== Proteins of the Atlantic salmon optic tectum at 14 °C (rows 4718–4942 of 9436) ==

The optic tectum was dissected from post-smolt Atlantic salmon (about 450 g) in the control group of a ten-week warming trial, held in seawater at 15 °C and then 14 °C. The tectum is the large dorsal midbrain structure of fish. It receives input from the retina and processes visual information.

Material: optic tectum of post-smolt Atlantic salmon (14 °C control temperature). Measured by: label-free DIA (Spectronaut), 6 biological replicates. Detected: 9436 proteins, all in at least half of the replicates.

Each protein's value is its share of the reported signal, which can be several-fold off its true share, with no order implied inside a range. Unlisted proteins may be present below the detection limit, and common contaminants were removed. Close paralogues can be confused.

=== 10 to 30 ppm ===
symbol	protein_id	protein
ablim2	A0A1S3SCE8	Actin-binding LIM protein 2 isoform X1
ACS2L	C0H9U1	Acetyl-coenzyme A synthetase
adam11	A0A1S3NFM9	Disintegrin and metalloproteinase domain-containing protein 11 isoform X1
adprh	A0A1S3PMZ0	ADP-ribosylarginine hydrolase
akap9	A0A1S3PZP5	A-kinase anchor protein 9 isoform X1
AL1A2	B5X3U4	Retinal dehydrogenase 2
ano10	A0A1S3MLK0	Anoctamin
ap2a	A0A1S3NIC2	Transcription factor AP-2-alpha
apba1	A0A1S3PEC8	Amyloid beta A4 precursor protein-binding family A member 1 isoform X1
ARC1B	C0HBR6	Actin-related protein 2/3 complex subunit
cbx1	A0A1S3NET1	Chromobox protein homolog 1 isoform X1
CC068	B5X7A7	COX assembly mitochondrial protein
cdc42ep4	A0A1S3Q5X4	Cdc42 effector protein 4
CHCH7	B5X6N4	Coiled-coil-helix-coiled-coil-helix domain-containing protein 7
chmp7	A0A1S3NK56	Charged multivesicular body protein 7
CNN2	B5X427	Calponin
cssa09h14orf159	A0A1S3SQE2	UPF0317 protein C14orf159 homolog, mitochondrial isoform X1
cssa28h16orf62	A0A1S3Q3Z4	VPS35 endosomal protein-sorting factor-like
cssa28h17orf62	A0A1S3Q4W3	Essential for reactive oxygen species protein
CTL2B	B5XBI7	CTLA-2-beta
CYB5	B5X6N2	Cytochrome b5
daam1	A0A1S3SQL6	Disheveled-associated activator of morphogenesis 1 isoform X1
DCXR	B5X5V8	L-xylulose reductase
DEOC	B5X124	deoxyribose-phosphate aldolase
DGOD	B5X4N7	L-fuconate dehydratase
dguok	A0A1S3NMU6	Deoxyguanosine kinase, mitochondrial isoform X1
eppk1	A0A1S3M1G1	epiplakin
fam151b	A0A1S3M6H7	Protein FAM151B isoform X1
FBRL	B5X300	rRNA 2'-O-methyltransferase fibrillarin-like
fdft1	A0A1S3S979	Squalene synthase
galc	B5X3C1	Galactocerebrosidase
GBRAP	B9EN54	Gamma-aminobutyric acid receptor-associated protein
GSTA3	B5X779	glutathione transferase
hadh	A0A1S3SLB3	Hydroxyacyl-coenzyme A dehydrogenase, mitochondrial
HEM6	B5X1V7	coproporphyrinogen oxidase
htatsf1	A0A1S3RI96	HIV Tat-specific factor 1
ica69	A0A1S3RV38	Islet cell autoantigen 1 isoform X2
ITPA	B5DGK5	Inosine triphosphate pyrophosphatase
kpna4	A0A1S3T0D1	Importin subunit alpha
l2hgdh	A0A1S3RFQ6	L-2-hydroxyglutarate dehydrogenase, mitochondrial
lars2	A0A1S3RWV6	leucine--tRNA ligase
lman1	A0A1S3LU13	Protein ERGIC-53 isoform X1
LOC100380641	A0A1S3MI81	HECT-type E3 ubiquitin transferase
LOC100380674	A0A1S3NQT0	Echinoderm microtubule-associated protein-like 2 isoform X1
LOC106560322	A0A1S3KJ37	Gelsolin-like
LOC106560851	A0A1S3KM23	GTP-binding protein SAR1b-like
LOC106561696	A0A1S3KSU0	Potassium voltage-gated channel subfamily D member 2-like
LOC106561949	A0A1S3KTF7	Diacylglycerol kinase
LOC106562317	A0A1S3KWB7	Caprin-1-like isoform X1
LOC106562497	A0A1S3KX49	Uncharacterized protein LOC106562497
LOC106562660	A0A1S3KWM1	N-alpha-acetyltransferase 25, NatB auxiliary subunit-like isoform X1
LOC106562715	A0A1S3KX41	Lamin-L(III)-like isoform X2
LOC106563127	A0A1S3KYP4	alpha-1,2-Mannosidase
LOC106563227	A0A1S3L0J8	WD repeat-containing protein 5
LOC106563375	A0A1S3L0B5	Neuroligin-2-like isoform X1
LOC106563494	A0A1S3L124	Sodium/calcium exchanger 1-like
LOC106563617	A0A1S3L1N6	UDP-glucose 6-dehydrogenase
LOC106564349	A0A1S3L514	Pyrroline-5-carboxylate reductase
LOC106565341	A0A1S3LA19	SLIT-ROBO Rho GTPase-activating protein 3-like isoform X1
LOC106566407	A0A1S3LGB8	Copine-5-like isoform X1
LOC106566422	A0A1S3LHA2	Transmembrane 9 superfamily member
LOC106567552	A0A1S3LPI7	CAP-Gly domain-containing linker protein 2-like isoform X1
LOC106567675	A0A1S3LQ53	Rab GTPase-binding effector protein 1-like isoform X1
LOC106568245	A0A1S3LSG8	Armadillo repeat protein deleted in velo-cardio-facial syndrome-like
LOC106569367	A0A1S3LZA0	Heterogeneous nuclear ribonucleoprotein C-like isoform X1
LOC106569477	A0A1S3M081	Leucine-rich repeat-containing protein 16B-like isoform X1
LOC106569506	A0A1S3M0C8	Golgi reassembly-stacking protein 2-like isoform X1
LOC106569907	A0A1S3M1M6	Protein prune homolog isoform X1
LOC106570060	A0A1S3M2Q0	exo-alpha-sialidase
LOC106570662	A0A1S3M604	tRNA selenocysteine-associated protein 1
LOC106570689	A0A1S3M635	MARCKS-related protein-like
LOC106570867	A0A1S3M776	Stromal cell-derived factor 2-like
LOC106570911	A0A1S3M7K5	Serum albumin 2-like
LOC106571078	A0A1S3M7Q5	Myotubularin-related protein 9-like
LOC106571336	A0A1S3M9K2	mitogen-activated protein kinase kinase kinase
LOC106571410	A0A1S3M9S3	RalBP1-associated Eps domain-containing protein 1-like isoform X1
LOC106571483	A0A1S3S941	28S ribosomal protein S18a, mitochondrial-like
LOC106571548	A0A1S3MAX1	aminoacyl-tRNA hydrolase
LOC106572120	A0A1S3MEE8	Syntaphilin-like isoform X1
LOC106572185	A0A1S3MEG6	Ral GTPase-activating protein subunit beta-like isoform X1
LOC106572294	A0A1S3MFG6	Phosphatidylinositol 3,4,5-trisphosphate-dependent Rac exchanger 1 protein-like
LOC106572387	A0A1S3MFW1	Rap1 GTPase-activating protein 1-like isoform X1
LOC106572876	A0A1S3MIH8	DnaJ homolog subfamily C member 5-like
LOC106573224	A0A1S3MKA5	Liprin-beta-2-like isoform X1
LOC106573420	A0A1S3MLF6	Tetraspanin
LOC106574531	A0A1S3MRY2	Unconventional myosin-X-like
LOC106574967	B5XEE5	Regucalcin
LOC106575386	A0A1S3MX97	SH2 domain-containing adapter protein F-like isoform X1
LOC106575925	A0A1S3MY29	BTB/POZ domain-containing protein KCTD12-like
LOC106575983	A0A1S3MYT1	ATP-binding cassette sub-family D member 2-like
LOC106575986	A0A1S3MYK2	Kinesin-like protein KIF21A isoform X1
LOC106576421	A0A1S3N0V7	Tubby-like protein
LOC106576513	A0A1S3N1K9	YY1-associated factor 2-like
LOC106576571	A0A1S3N1U4	protein-tyrosine-phosphatase
LOC106577720	A0A1S3N896	Sulfotransferase
LOC106577756	A0A1S3N7Y4	Ephrin-B3-like
LOC106578866	A0A1S3NDP6	Forkhead box protein K2-like
LOC106578954	A0A1S3NES8	Phosphatidylinositol 3,4,5-trisphosphate 3-phosphatase and dual-specificity protein phosphatase PTEN
LOC106579405	A0A1S3NH81	Cyclin-dependent kinase 14 isoform X1
LOC106580344	A0A1S3NMU9	U4/U6.U5 tri-snRNP-associated protein 2-like
LOC106580469	A0A1S3NP74	Armadillo repeat protein deleted in velo-cardio-facial syndrome homolog isoform X1
LOC106580635	A0A1S3NPS8	Protein rapunzel isoform X2
LOC106580917	A0A1S3NR94	Tropomodulin-4-like
LOC106581117	A0A1S3NSG8	Mitochondrial intermediate peptidase-like isoform X1
LOC106581254	A0A1S3NTD5	Neurofibromin-like isoform X1
LOC106581311	A0A1S3NTK5	Long-chain-fatty-acid--CoA ligase 3-like isoform X1
LOC106582181	A0A1S3NYL5	Translationally-controlled tumor protein homolog isoform X2
LOC106582757	A0A1S3P1W2	CaM kinase-like vesicle-associated protein
LOC106583586	A0A1S3P757	Plexin-A1-like isoform X1
LOC106583950	A0A1S3P971	Tyrosine-protein kinase receptor
LOC106584340	A0A1S3PBI7	Leucine-rich repeat-containing protein 7-like isoform X1
LOC106584719	A0A1S3PDN7	Eukaryotic translation initiation factor 3 subunit J
LOC106585677	A0A1S3PIY8	Small G protein signaling modulator 1-like isoform X1
LOC106586106	A0A1S3PL88	ERO1-like protein beta isoform X1
LOC106586238	A0A1S3PM57	Obg-like ATPase 1
LOC106586448	A0A1S3PPL7	Microtubule-associated protein
LOC106586971	A0A1S3PR84	Bromodomain-containing protein 3-like isoform X1
LOC106587118	A0A1S3PTR8	Autophagy-related protein 13
LOC106587189	A0A1S3PSS9	BolA-like protein 3
LOC106587477	A0A1S3PVX9	Vesicular glutamate transporter 2.1
LOC106587509	A0A1S3PW49	sn-1-specific diacylglycerol lipase
LOC106587622	A0A1S3PVF1	F-box only protein 22-like
LOC106587638	A0A1S3PVH0	Protein unc-13 homolog B-like
LOC106587683	A0A1S3PX24	39S ribosomal protein L45, mitochondrial-like
LOC106587690	A0A1S3PVR3	Vacuolar protein sorting-associated protein 33B isoform X1
LOC106587746	A0A1S3PVW2	Inositol hexakisphosphate and diphosphoinositol-pentakisphosphate kinase
LOC106588616	A0A1S3PZW6	Membrane progestin receptor alpha-B-like isoform X1
LOC106588876	A0A1S3Q1N6	Transmembrane channel-like protein
LOC106589409	A0A1S3Q4D9	Metastasis-associated protein MTA3-like isoform X1
LOC106589439	A0A1S3Q4I2	Tubulin-specific chaperone C-like
LOC106590300	A0A1S3Q9K0	ATP-dependent zinc metalloprotease YME1L1-like isoform X1
LOC106590573	A0A1S3QBC0	Nucleoporin p58/p45-like isoform X1
LOC106591173	A0A1S3QEJ0	Wiskott-Aldrich syndrome protein family member 3-like
LOC106591384	A0A1S3QDL2	Plasma membrane calcium-transporting ATPase 3-like
LOC106592363	A0A1S3QIK2	Dual specificity mitogen-activated protein kinase kinase 1-like
LOC106593286	A0A1S3QJ95	Unconventional myosin-Ie-like isoform X1
LOC106593747	A0A1S3QKL8	Protein kinase C alpha type-like
LOC106594414	A0A1S3QPE0	Calcium-binding mitochondrial carrier protein SCaMC-1-B-like
LOC106594630	A0A1S3QN70	WD repeat domain phosphoinositide-interacting protein 1-like
LOC106595564	A0A1S3QRT1	Voltage-dependent P/Q-type calcium channel subunit alpha-1A-like
LOC106595802	A0A1S3QRD7	Tripartite motif-containing protein 16-like
LOC106596746	A0A1S3QTR9	Ankyrin repeat domain-containing protein 34A-like
LOC106596777	A0A1S3QVQ2	Glutamate receptor ionotropic, NMDA 2A-like
LOC106598456	A0A1S3QZC6	SH3-containing GRB2-like protein 3-interacting protein 1 isoform X1
LOC106598877	A0A1S3QZ37	Kinesin-like protein KIF1A isoform X1
LOC106600432	A0A1S3R692	Rho-associated protein kinase
LOC106601115	A0A1S3R9I9	Pinin
LOC106601418	A0A1S3RBI3	Butyrophilin subfamily 1 member A1-like isoform X1
LOC106601714	A0A1S3RAZ4	Guanine nucleotide-binding protein subunit gamma
LOC106602627	A0A1S3REW2	Spectrin beta chain
LOC106602935	A0A1S3RGJ7	calcium/calmodulin-dependent protein kinase
LOC106602977	A0A1S3RGX2	Dipeptidyl peptidase 3
LOC106603262	A0A1S3RJX7	Protocadherin-1-like isoform X1
LOC106603285	A0A1S3RIW8	non-specific serine/threonine protein kinase
LOC106603288	A0A1S3RK86	Neurofibromin-like isoform X1
LOC106604666	C0HB78	FACT complex subunit SSRP1
LOC106605344	A0A1S3RVM4	Uncharacterized protein LOC106605344 isoform X1
LOC106605483	A0A1S3RWP6	Uncharacterized protein si:dkey-122a22.2 isoform X1
LOC106606057	A0A1S3S0F2	Anoctamin
LOC106606313	A0A1S3S0J8	Myosin-11-like
LOC106606672	A0A1S3S257	Aminoacyl tRNA synthase complex-interacting multifunctional protein 2-like
LOC106606756	A0A1S3S307	RNA helicase
LOC106606772	A0A1S3S2I8	Long-chain fatty acid transport protein 1-like
LOC106606856	A0A1S3S2X9	Anion exchange protein
LOC106607566	A0A1S3S6X8	Pumilio homolog 2-like isoform X1
LOC106608054	A0A1S3SA46	Trichohyalin-like
LOC106608119	A0A1S3SAG0	Heterogeneous nuclear ribonucleoprotein U-like
LOC106608140	A0A1S3SAI6	MAM domain-containing glycosylphosphatidylinositol anchor protein 2-like isoform X1
LOC106608268	A0A1S3SB82	Zinc finger FYVE domain-containing protein 1-like
LOC106608304	A0A1S3SBD5	Acetyl-coenzyme A synthetase
LOC106608492	A0A1S3SC39	Ciliary neurotrophic factor
LOC106609052	A0A1S3SEU7	Diacylglycerol kinase
LOC106609177	A0A1S3SFM1	ADP-ribosylation factor-like protein 1
LOC106609297	A0A1S3SGG1	Coiled-coil domain-containing protein 136-like isoform X1
LOC106609356	A0A1S3SGW8	Endoplasmin-like
LOC106609461	A0A1S3SHI4	Nuclear receptor-interacting protein 2-like
LOC106609914	A0A1S3SJB5	Sorbin and SH3 domain-containing protein 2-like
LOC106610670	A0A1S3SML7	Protein quaking-A-like isoform X1
LOC106611034	A0A1S3SPR1	Autophagy-related protein 2 homolog B-like isoform X1
LOC106612148	A0A1S3SW40	Clathrin interactor 1-like isoform X1
LOC106612286	A0A1S3SWS8	Matrin-3-like isoform X1
LOC106612492	A0A1S3SXT9	Tetratricopeptide repeat protein 9B-like
LOC106612595	A0A1S3SYE5	Neurofilament heavy polypeptide-like isoform X1
LOC106612700	A0A1S3SZ31	Phospholipase D3-like
LOC106612881	A0A1S3T043	non-specific serine/threonine protein kinase
LOC106612901	A0A1S3T0A7	Rab5 GDP/GTP exchange factor-like
LOC106612970	A0A1S3T0T4	CXADR-like membrane protein
LOC106613872	A0A1S3T634	receptor protein-tyrosine kinase
LOC106613967	A0A1S3T6U0	Flavin-containing monooxygenase
LPPR1	C0HBR2	Lipid phosphate phosphatase-related protein type 1
LSM8	B5X7A0	U6 snRNA-associated Sm-like protein LSm8
mpp1	B5DG15	55 kDa erythrocyte membrane protein
mrps26	A0A1S3SS48	28S ribosomal protein S26, mitochondrial
msto1	A0A1S3M1E0	Protein misato homolog 1
mthfsd	A0A1S3PU23	Methenyltetrahydrofolate synthase domain-containing protein
mvb12b	A0A1S3MDH4	Multivesicular body subunit 12B isoform X1
NACA	C0HAQ3	Nascent polypeptide-associated complex subunit alpha
nanp	A0A1S3RSN6	N-acylneuraminate-9-phosphatase
nckipsd	A0A1S3L8V1	NCK-interacting protein with SH3 domain isoform X1
ndufv3	A0A1S3PQT7	NADH dehydrogenase [ubiquinone] flavoprotein 3, mitochondrial
NOL5A	B5X4V7	Nucleolar protein 5A
ntng1	A0A1S3NBK3	Netrin-G1 isoform X1
odr4	A0A1S3LWJ9	Protein odr-4 homolog
OM34	B5XCC7	Mitochondrial import receptor subunit TOM34
PLCD4	C0HAC8	Phosphoinositide phospholipase C
PRP31	C0HBK9	U4/U6 small nuclear ribonucleoprotein Prp31
rab35	A0A1S3NJT8	Ras-related protein Rab-35 isoform X1
rfa1	A0A1S3NS72	Replication protein A subunit
RM41	B5X6V5	39S ribosomal protein L41, mitochondrial
RPAB1	B5X8S7	DNA-directed RNA polymerase II subunit E
SAST	B5XCQ8	oleoyl-[acyl-carrier-protein] hydrolase
sepsecs	A0A1S3SF43	O-phosphoseryl-tRNA(Sec) selenium transferase
SGTA	B5X4G2	Small glutamine-rich tetratricopeptide repeat-containing protein A
SNRPA	B5XCU4	U1 small nuclear ribonucleoprotein A
suox	A0A1S3P579	sulfite oxidase
svop	A0A1S3NN73	Synaptic vesicle 2-related protein isoform X1
tfg	A0A1S3NXH2	Protein TFG isoform X2
thrap3	A0A1S3M4D5	Thyroid hormone receptor-associated protein 3 isoform X1
TIM14	B5X9U9	Mitochondrial import inner membrane translocase subunit TIM14
TPC6B	B5XBU2	Trafficking protein particle complex subunit 6B
ubxn6	A0A1S3T5P6	UBX domain-containing protein 6 isoform X1
uhrf1bp1	A0A1S3MG43	UHRF1-binding protein 1 isoform X1
wdr54	A0A1S3PJU5	WD repeat-containing protein 54
WDR82	B5X8X9	WD repeat-containing protein 82
WRB	B5X8J3	Guided entry of tail-anchored proteins factor 1